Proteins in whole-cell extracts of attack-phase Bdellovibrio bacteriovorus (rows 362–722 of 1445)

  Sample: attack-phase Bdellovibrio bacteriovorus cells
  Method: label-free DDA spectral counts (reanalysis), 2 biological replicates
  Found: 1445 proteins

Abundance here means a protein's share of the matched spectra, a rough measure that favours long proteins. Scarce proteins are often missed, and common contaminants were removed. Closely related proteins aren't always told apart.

  B9G79_12580 – AMP nucleosidase	850 ppm
  B9G79_12340 – ATP-dependent Clp protease ATP-binding subunit ClpA	850 ppm
  ribB – 3,4-dihydroxy-2-butanone 4-phosphate synthase	850 ppm
  B9G79_17670 – Hypoxanthine phosphoribosyltransferase	810 ppm
  B9G79_13710 – Hydrolase	810 ppm
  nuoB – NADH-quinone oxidoreductase subunit B	810 ppm
  B9G79_10140 – Guanosine monophosphate reductase	810 ppm
  B9G79_07115 – Integral HD domain-containing protein	810 ppm
  rplV – Large ribosomal subunit protein uL22	810 ppm
  B9G79_10655 – DUF4375 domain-containing protein	810 ppm
  B9G79_04875 – Cell wall surface anchor family protein	810 ppm
  hppA – Putative K(+)-stimulated pyrophosphate-energized sodium pump	810 ppm
  B9G79_09040 – Malonyl CoA-acyl carrier protein transacylase	810 ppm
  B9G79_10220 – Chalcone isomerase domain-containing protein	810 ppm
  B9G79_10625 – Phosphate-binding protein	810 ppm
  atpH – ATP synthase subunit delta	810 ppm
  hemL – Glutamate-1-semialdehyde 2,1-aminomutase	810 ppm
  B9G79_02905 – histidine kinase	810 ppm
  B9G79_08610 – Fused vitamin K epoxide reductase/thioredoxin	810 ppm
  priA – Replication restart protein PriA	810 ppm
  B9G79_00035 – Succinate dehydrogenase/fumarate reductase iron-sulfur subunit	810 ppm
  B9G79_02405 – ABC transporter substrate-binding protein	780 ppm
  ftsH – ATP-dependent zinc metalloprotease FtsH	780 ppm
  B9G79_14660 – Protein dehydratase	780 ppm
  B9G79_17370 – Cysteine desulfurase	770 ppm
  B9G79_11260 – Phospholipase	770 ppm
  B9G79_09240 – Oxidoreductase	770 ppm
  B9G79_00075 – Survival protein SurA	770 ppm
  B9G79_11685 – Glycosyl transferase family 1	770 ppm
  B9G79_02315 – Sensory/regulatory protein RpfC	770 ppm
  B9G79_13495 – MFS transporter	770 ppm
  B9G79_01000 – PilZ domain-containing protein	770 ppm
  B9G79_16630 – Peptidyl-prolyl cis-trans isomerase	770 ppm
  B9G79_17325 – Geranyl transferase	770 ppm
  B9G79_02100 – Proline iminopeptidase	770 ppm
  B9G79_12770 – Vitamin B12-dependent ribonucleotide reductase	770 ppm
  B9G79_14220 – Alkylphosphonate ABC transporter	770 ppm
  B9G79_10910 – Type II secretion system core protein G	770 ppm
  B9G79_02460 – Flagellar assembly protein FliH	770 ppm
  rpmI – Large ribosomal subunit protein bL35	770 ppm
  B9G79_08075 – Uncharacterized protein	770 ppm
  B9G79_04795 – D-3-phosphoglycerate dehydrogenase	770 ppm
  der – GTPase Der	770 ppm
  B9G79_03170 – D-alanyl-D-alanine carboxypeptidase/D-alanyl-D-alanine-endopeptidase	740 ppm
  B9G79_15205 – Uncharacterized protein	740 ppm
  valS – Valine--tRNA ligase	740 ppm
  B9G79_07285 – Uncharacterized protein	740 ppm
  spoVG – Putative septation protein SpoVG	740 ppm
  B9G79_10310 – carbonic anhydrase	740 ppm
  B9G79_03580 – Transferase	740 ppm
  B9G79_13260 – L,D-TPase catalytic domain-containing protein	740 ppm
  lepA – Elongation factor 4	740 ppm
  B9G79_10820 – Cytochrome c domain-containing protein	740 ppm
  B9G79_12875 – FHA domain-containing protein	740 ppm
  B9G79_07260 – Uncharacterized protein	740 ppm
  ileS – Isoleucine--tRNA ligase	740 ppm
  B9G79_02855 – RNA polymerase sigma factor	740 ppm
  B9G79_13010 – Iron-sulfur cluster carrier protein	740 ppm
  B9G79_02150 – protein-glutamate O-methyltransferase	740 ppm
  B9G79_13695 – Mg2+ and Co2+ transporter	740 ppm
  B9G79_06970 – Cell shape-determining protein MreC	740 ppm
  lysS – Lysine--tRNA ligase	740 ppm
  B9G79_16840 – Alpha-2-macroglobulin	740 ppm
  B9G79_05670 – Prepilin-type cleavage/methylation domain-containing protein	740 ppm
  B9G79_17600 – ATP-binding protein	740 ppm
  B9G79_09055 – 3-oxoacyl-[acyl-carrier-protein] synthase 2	740 ppm
  B9G79_11360 – Acyl-[acyl-carrier-protein]--UDP-N-acetylglucosamine O-acyltransferase	740 ppm
  B9G79_11395 – HD family phosphohydrolase	740 ppm
  B9G79_10895 – General secretion pathway protein F	740 ppm
  B9G79_02910 – Uncharacterized protein	740 ppm
  B9G79_16505 – Thioredoxin reductase	740 ppm
  AZI87_00210 – Asparaginase	730 ppm
  B9G79_14890 – Glycosyltransferase	700 ppm
  B9G79_01815 – Phenylalanine 4-monooxygenase	700 ppm
  B9G79_11315 – Two-component system response regulator	700 ppm
  B9G79_06610 – Lipid/polyisoprenoid-binding YceI-like domain-containing protein	700 ppm
  B9G79_17255 – histidine kinase	700 ppm
  B9G79_05735 – Lytic murein transglycosylase	700 ppm
  B9G79_10050 – Transporter	700 ppm
  B9G79_10155 – Murein peptide amidase A	700 ppm
  tal – Probable transaldolase	700 ppm
  B9G79_13240 – Uncharacterized protein	700 ppm
  B9G79_11350 – Lipid-A-disaccharide synthase	700 ppm
  B9G79_02500 – DNA-binding response regulator	700 ppm
  B9G79_13295 – Signal peptide peptidase SppA	700 ppm
  rpsL – Small ribosomal subunit protein uS12	700 ppm
  prs – Ribose-phosphate pyrophosphokinase	700 ppm
  B9G79_03735 – Lysophospholipase	700 ppm
  B9G79_06240 – Cytochrome c oxidase accessory protein CcoG	700 ppm
  B9G79_10490 – Polysaccharide biosynthesis protein	700 ppm
  B9G79_11285 – Pilus assembly protein PilC	700 ppm
  B9G79_05750 – Amidase	700 ppm
  B9G79_12880 – MotA/TolQ/ExbB proton channel domain-containing protein	700 ppm
  B9G79_05610 – Transglycosylase SLT domain-containing protein	700 ppm
  recA – Protein RecA	700 ppm
  B9G79_09815 – 3-hydroxybutyryl-CoA dehydrogenase	700 ppm
  B9G79_15510 – histidine kinase	660 ppm
  leuS – Leucine--tRNA ligase	660 ppm
  B9G79_10930 – General secretion pathway protein GspK	660 ppm
  rpsR – Small ribosomal subunit protein bS18	660 ppm
  B9G79_17660 – Outer membrane protein assembly factor BamD	660 ppm
  ftsY – Signal recognition particle receptor FtsY	660 ppm
  B9G79_15960 – FHA domain-containing protein	660 ppm
  B9G79_00390 – Zinc protease	660 ppm
  rpsO – Small ribosomal subunit protein uS15	660 ppm
  B9G79_16885 – Cytochrome c oxidase subunit 1	660 ppm
  rpsH – Small ribosomal subunit protein uS8	660 ppm
  B9G79_02755 – DNA 3'-5' helicase	660 ppm
  B9G79_12825 – Uncharacterized protein	660 ppm
  flgI – Flagellar P-ring protein	660 ppm
  B9G79_02775 – Inositol-1-monophosphatase	660 ppm
  B9G79_08665 – Succinyl-CoA--3-ketoacid-CoA transferase	660 ppm
  rplI – Large ribosomal subunit protein bL9	660 ppm
  dnaX – DNA polymerase III subunit gamma/tau	660 ppm
  efp – Elongation factor P	660 ppm
  rplA – Large ribosomal subunit protein uL1	660 ppm
  ppk – Polyphosphate kinase	660 ppm
  B9G79_14790 – Sugar kinase	660 ppm
  B9G79_14955 – Zn-dependent protease	660 ppm
  B9G79_11030 – YicC family protein	660 ppm
  B9G79_17645 – Succinyl-diaminopimelate desuccinylase	620 ppm
  B9G79_06785 – Transcriptional regulator	620 ppm
  B9G79_07430 – Uncharacterized protein	620 ppm
  B9G79_17005 – Methyl-accepting transducer domain-containing protein	620 ppm
  rpsC – Small ribosomal subunit protein uS3	620 ppm
  B9G79_11290 – Twitching motility protein PilT	620 ppm
  B9G79_10160 – 2,3,4,5-tetrahydropyridine-2,6-dicarboxylate N-succinyltransferase	620 ppm
  B9G79_08150 – TIGR01777 family protein	620 ppm
  B9G79_00420 – Acetyl-CoA carboxylase biotin carboxyl carrier protein subunit	620 ppm
  B9G79_10850 – Cytochrome c biogenesis protein	620 ppm
  B9G79_08795 – Peptidase M48 domain-containing protein	620 ppm
  B9G79_13605 – Transporter	620 ppm
  B9G79_13535 – Ppx/GppA phosphatase N-terminal domain-containing protein	620 ppm
  B9G79_09250 – Pseudouridylate synthase	620 ppm
  B9G79_02810 – Flagellar motor switch protein FliN	620 ppm
  B9G79_00885 – Glutamate--cysteine ligase	620 ppm
  nadE – Glutamine-dependent NAD(+) synthetase	620 ppm
  rpsK – Small ribosomal subunit protein uS11	620 ppm
  B9G79_00800 – Uncharacterized protein	620 ppm
  B9G79_00735 – RIP metalloprotease RseP	620 ppm
  B9G79_00070 – peptidylprolyl isomerase	620 ppm
  rpsU – Small ribosomal subunit protein bS21	620 ppm
  B9G79_17285 – Glycerol-3-phosphate dehydrogenase	620 ppm
  B9G79_04945 – Aspartate ammonia-lyase	620 ppm
  B9G79_17620 – Aspartokinase	620 ppm
  AZI87_04815 – Response regulator	620 ppm
  B9G79_08750 – DUF2066 domain-containing protein	620 ppm
  menD – 2-succinyl-5-enolpyruvyl-6-hydroxy-3-cyclohexene-1-carboxylate synthase	620 ppm
  B9G79_06280 – Signale peptide	620 ppm
  Q8GJF8 – Putative recombinase	620 ppm
  B9G79_03655 – PorV/PorQ family protein	620 ppm
  B9G79_17815 – Lipoprotein	620 ppm
  eno – Enolase	580 ppm
  B9G79_12740 – Protein tyrosine phosphatase	580 ppm
  B9G79_06360 – Uncharacterized protein	580 ppm
  B9G79_13085 – Adenylate/guanylate cyclase domain-containing protein	580 ppm
  speA – Biosynthetic arginine decarboxylase	580 ppm
  B9G79_02865 – RNA polymerase sigma factor	580 ppm
  B9G79_00860 – diguanylate cyclase	580 ppm
  rplQ – Large ribosomal subunit protein bL17	580 ppm
  B9G79_09735 – Glucose-1-phosphate thymidylyltransferase	580 ppm
  B9G79_14855 – D-glycero-beta-D-manno-heptose-7-phosphate kinase	580 ppm
  B9G79_03830 – Phosphonates-binding protein	580 ppm
  B9G79_03135 – Chemotaxis protein MotB	580 ppm
  frr – Ribosome-recycling factor	580 ppm
  B9G79_11555 – Lipoprotein	580 ppm
  B9G79_00900 – Uncharacterized protein	580 ppm
  folD – Bifunctional protein FolD	580 ppm
  B9G79_10855 – Formiminoglutamase	580 ppm
  B9G79_12565 – DNA starvation/stationary phase protection protein	580 ppm
  B9G79_04535 – Thiol:disulfide interchange protein	580 ppm
  B9G79_02735 – Uncharacterized protein	580 ppm
  B9G79_13360 – Peptidase C39-like domain-containing protein	580 ppm
  B9G79_17835 – Uncharacterized protein	580 ppm
  B9G79_03265 – Hypoxanthine phosphoribosyltransferase	580 ppm
  rplN – Large ribosomal subunit protein uL14	580 ppm
  B9G79_03200 – Glutathione S-transferase	580 ppm
  B9G79_00515 – O-linked GlcNAc transferase	580 ppm
  B9G79_12465 – Isocitrate dehydrogenase	580 ppm
  B9G79_05395 – Protein BatD	580 ppm
  fmt – Methionyl-tRNA formyltransferase	580 ppm
  B9G79_01560 – Oligoendopeptidase F	580 ppm
  B9G79_08870 – Swiss Army Knife 2H phosphoesterase domain-containing protein	580 ppm
  B9G79_09265 – Probable transcriptional regulatory protein B9G79_09265	580 ppm
  B9G79_17840 – Adenylate cyclase	580 ppm
  B9G79_15120 – Chemotaxis protein	580 ppm
  fliC4 – Flagellin	580 ppm
  glyQS – Glycine--tRNA ligase	540 ppm
  B9G79_07785 – Alpha-amylase	540 ppm
  B9G79_16560 – Peptide ABC transporter permease	540 ppm
  msrA – Peptide methionine sulfoxide reductase MsrA	540 ppm
  B9G79_17505 – ABC transporter	540 ppm
  B9G79_13735 – 2-oxoisovalerate dehydrogenase subunit alpha	540 ppm
  B9G79_11445 – Outer membrane beta-barrel domain-containing protein	540 ppm
  B9G79_11460 – Chemotaxis protein	540 ppm
  rplO – Large ribosomal subunit protein uL15	540 ppm
  B9G79_17385 – Fe-S cluster assembly protein SufB	540 ppm
  B9G79_17760 – Outer membrane protein beta-barrel domain-containing protein	540 ppm
  B9G79_05130 – nitrite reductase (cytochrome	540 ppm
  clpP – ATP-dependent Clp protease proteolytic subunit	540 ppm
  B9G79_15550 – DNA-binding response regulator	540 ppm
  B9G79_10860 – Corrinoid adenosyltransferase	540 ppm
  nusG – Transcription termination/antitermination protein NusG	540 ppm
  B9G79_15440 – Thiamine ABC transporter substrate-binding protein	540 ppm
  B9G79_16825 – Response regulator	540 ppm
  B9G79_12500 – Heat-shock protein Hsp33	540 ppm
  glmU – Bifunctional protein GlmU	540 ppm
  B9G79_12615 – Histidinol phosphatase	540 ppm
  B9G79_13155 – RNA methyltransferase	540 ppm
  tsf – Elongation factor Ts	540 ppm
  B9G79_10015 – thioredoxin-dependent peroxiredoxin	540 ppm
  B9G79_14465 – D-arabinose 5-phosphate isomerase	540 ppm
  B9G79_17365 – Scaffold protein Nfu/NifU N-terminal domain-containing protein	540 ppm
  B9G79_08955 – Pyrrolo-quinoline quinone repeat domain-containing protein	540 ppm
  acpP – Acyl carrier protein	540 ppm
  B9G79_10610 – Phosphate ABC transporter ATP-binding protein	540 ppm
  B9G79_01550 – Uncharacterized protein	540 ppm
  rpmF – Large ribosomal subunit protein bL32	540 ppm
  B9G79_15215 – Hemolysin	540 ppm
  B9G79_14780 – Cholesterol oxidase	540 ppm
  B9G79_08590 – Organic solvent tolerance protein	540 ppm
  menB – 1,4-dihydroxy-2-naphthoyl-CoA synthase	540 ppm
  B9G79_11500 – Phosphoglycerate dehydrogenase	540 ppm
  B9G79_00935 – histidine kinase	540 ppm
  B9G79_00310 – PNPLA domain-containing protein	540 ppm
  B9G79_05510 – Phosphate regulon protein	540 ppm
  B9G79_11440 – AgmX/PglI C-terminal domain-containing protein	540 ppm
  rplU – Large ribosomal subunit protein bL21	540 ppm
  B9G79_03785 – HD family phosphohydrolase	500 ppm
  B9G79_07150 – dCTP deaminase	500 ppm
  B9G79_01410 – Asparaginase	500 ppm
  B9G79_07295 – PhoD-like phosphatase metallophosphatase domain-containing protein	500 ppm
  B9G79_16600 – Threonylcarbamoyl-AMP synthase	500 ppm
  B9G79_04265 – Uncharacterized protein	500 ppm
  B9G79_07045 – Phenol 2-monooxygenase	500 ppm
  B9G79_12305 – MBL fold metallo-hydrolase	500 ppm
  B9G79_11835 – Cys/Met metabolism lyase	500 ppm
  B9G79_08680 – Uncharacterized protein	500 ppm
  rpsS – Small ribosomal subunit protein uS19	500 ppm
  B9G79_16310 – Protein phosphatase	500 ppm
  pyrH – Uridylate kinase	500 ppm
  B9G79_02425 – Tetratricopeptide repeat protein	500 ppm
  asd – Aspartate-semialdehyde dehydrogenase	500 ppm
  B9G79_14895 – Integration host factor subunit beta	500 ppm
  Q9AG91 – Putative PmbA-related protein	500 ppm
  B9G79_10965 – Uncharacterized protein	500 ppm
  B9G79_09335 – LD-carboxypeptidase	500 ppm
  B9G79_15255 – Uncharacterized protein	500 ppm
  engB – Probable GTP-binding protein EngB	500 ppm
  ppa – Inorganic pyrophosphatase	500 ppm
  B9G79_01685 – ABC transporter ATP-binding protein	500 ppm
  B9G79_07025 – Uncharacterized protein	500 ppm
  B9G79_01765 – Metallopeptidase	500 ppm
  B9G79_05070 – malate dehydrogenase (oxaloacetate-decarboxylating)	500 ppm
  B9G79_15730 – Aspartokinase	500 ppm
  B9G79_08755 – Flagellar assembly protein T C-terminal domain-containing protein	500 ppm
  B9G79_05855 – Uncharacterized protein	500 ppm
  B9G79_15210 – Methyltransferase	500 ppm
  B9G79_09310 – Protein-PII uridylyltransferase	500 ppm
  B9G79_00795 – UTP--glucose-1-phosphate uridylyltransferase	500 ppm
  argS – Arginine--tRNA ligase	500 ppm
  B9G79_11145 – Outer membrane protein beta-barrel domain-containing protein	500 ppm
  B9G79_04280 – HAMP domain-containing protein	500 ppm
  B9G79_06625 – PilZ domain-containing protein	500 ppm
  B9G79_17480 – DUF481 domain-containing protein	500 ppm
  B9G79_00020 – Alpha/beta hydrolase	500 ppm
  B9G79_16480 – PilZ domain-containing protein	500 ppm
  B9G79_02675 – Penicillin-binding protein 1B	460 ppm
  B9G79_01660 – Outer membrane receptor protein	460 ppm
  B9G79_11055 – Dolichyl-phosphate beta-D-mannosyltransferase	460 ppm
  B9G79_11415 – Adventurous gliding motility protein R	460 ppm
  B9G79_12510 – Fumarylacetoacetase-like C-terminal domain-containing protein	460 ppm
  B9G79_11320 – ADP-heptose--LPS heptosyltransferase II	460 ppm
  B9G79_06340 – Transcriptional regulator	460 ppm
  B9G79_07180 – histidine kinase	460 ppm
  B9G79_04660 – Mannose-6-phosphate isomerase	460 ppm
  B9G79_14095 – Repressor CpxP	460 ppm
  B9G79_09485 – Fructose-1,6-bisphosphatase	460 ppm
  B9G79_13820 – RNA methyltransferase	460 ppm
  motA – Motility protein A	460 ppm
  B9G79_17375 – Fe-S cluster assembly protein SufD	460 ppm
  B9G79_09745 – Glycosyltransferase	460 ppm
  B9G79_10180 – Multidrug ABC transporter substrate-binding protein	460 ppm
  B9G79_12900 – Transcriptional regulator	460 ppm
  gatB – Aspartyl/glutamyl-tRNA(Asn/Gln) amidotransferase subunit B	460 ppm
  B9G79_10460 – Outer membrane protein beta-barrel domain-containing protein	460 ppm
  B9G79_02745 – MBL fold metallo-hydrolase	460 ppm
  B9G79_00790 – Uncharacterized protein	460 ppm
  B9G79_02805 – Flagellar motor switch protein FliM	460 ppm
  B9G79_01720 – Uncharacterized protein	460 ppm
  rbfA – Ribosome-binding factor A	460 ppm
  B9G79_14775 – Esterase	460 ppm
  B9G79_02870 – Polyhydroxyalkanoic acid system protein	460 ppm
  carB – Carbamoyl phosphate synthase large subunit	460 ppm
  B9G79_08675 – DUF4097 domain-containing protein	460 ppm
  B9G79_04175 – histidine kinase	460 ppm
  B9G79_13575 – Polyisoprenoid-binding protein	460 ppm
  B9G79_03545 – Lipoprotein ABC transporter permease	460 ppm
  B9G79_16915 – 3-oxoacyl-ACP reductase	460 ppm
  B9G79_10950 – Type II secretion system protein GspN	460 ppm
  B9G79_13485 – Gliding motility ABC transporter	460 ppm
  B9G79_13110 – Methionine ABC transporter ATP-binding protein	460 ppm
  B9G79_03160 – Peptidase C1A papain C-terminal domain-containing protein	460 ppm
  B9G79_01870 – Thioredoxin peroxidase	460 ppm
  glpK – Glycerol kinase	460 ppm
  B9G79_16645 – Uncharacterized protein	460 ppm
  B9G79_03385 – Universal stress protein	460 ppm
  B9G79_14200 – Fimbrial assembly protein	460 ppm
  B9G79_16015 – Uncharacterized protein	460 ppm
  B9G79_14545 – EfeO-type cupredoxin-like domain-containing protein	460 ppm
  B9G79_03125 – Thiol:disulfide interchange protein	460 ppm
  B9G79_16100 – BMP family ABC transporter substrate-binding protein	460 ppm
  B9G79_10945 – General secretion pathway protein GspM	460 ppm
  B9G79_12595 – Maltoporin	460 ppm
  B9G79_05475 – OmpA-like domain-containing protein	460 ppm
  B9G79_13530 – Porin domain-containing protein	460 ppm
  B9G79_06090 – Uncharacterized protein	430 ppm
  B9G79_15425 – Sensory/regulatory protein RpfC	430 ppm
  B9G79_16195 – Ubiquinone biosynthesis protein	430 ppm
  B9G79_16730 – Amino acid dehydrogenase	430 ppm
  B9G79_10915 – Prepilin-type cleavage/methylation domain-containing protein	430 ppm
  proS – Proline--tRNA ligase	430 ppm
  B9G79_12430 – Peptidase	430 ppm
  B9G79_13990 – Cytochrome c domain-containing protein	430 ppm
  B9G79_12215 – Uncharacterized protein	430 ppm
  B9G79_17985 – Lipoprotein	430 ppm
  B9G79_10830 – Hydrogenase	430 ppm
  B9G79_13725 – Methyltransferase	430 ppm
  B9G79_17380 – Fe-S cluster assembly ATPase SufC	430 ppm
  B9G79_01025 – Nucleoid-associated protein B9G79_01025	430 ppm
  B9G79_13140 – Uncharacterized protein	430 ppm
  B9G79_13410 – Hydrolase TatD	430 ppm
  B9G79_11665 – Spermidine/putrescine ABC transporter ATP-binding protein	430 ppm
  htpG – Chaperone protein HtpG	430 ppm
  B9G79_02020 – Uncharacterized protein	430 ppm
  B9G79_17200 – Uncharacterized protein	430 ppm
  B9G79_02310 – Response regulator	430 ppm
  B9G79_08100 – ATP-dependent protease La	430 ppm
  B9G79_08635 – Outer membrane lipoprotein BamD-like domain-containing protein	430 ppm
  B9G79_05810 – Uncharacterized protein	430 ppm
  AZI85_13860 – 2-methylcitrate dehydratase	430 ppm
  B9G79_15600 – Octaprenyl diphosphate synthase	430 ppm
  B9G79_15940 – TolQ protein	430 ppm
  B9G79_17225 – Uncharacterized protein	430 ppm
  rplP – Large ribosomal subunit protein uL16	430 ppm
  B9G79_15905 – Uncharacterized protein	430 ppm
  rimP – Ribosome maturation factor RimP	430 ppm
  B9G79_05490 – AraC family transcriptional regulator	430 ppm
  B9G79_00680 – Cystathionine beta-synthase	430 ppm
  B9G79_02800 – Flagellar protein FliL	430 ppm
  B9G79_03565 – Dehydrogenase	430 ppm
  B9G79_08230 – Protease SohB	430 ppm
  B9G79_14055 – Acriflavin resistance protein	430 ppm
  radA – DNA repair protein RadA	430 ppm
  B9G79_06905 – LysM domain-containing protein	430 ppm
  B9G79_13075 – FecR protein domain-containing protein	430 ppm
  B9G79_13595 – Acriflavin resistance protein	430 ppm
  B9G79_16625 – Nucleotide-binding protein B9G79_16625	430 ppm
  murF – UDP-N-acetylmuramoyl-tripeptide--D-alanyl-D-alanine ligase	430 ppm
  B9G79_14305 – ABC transporter ATP-binding protein	430 ppm
  B9G79_04755 – Peptidase T	430 ppm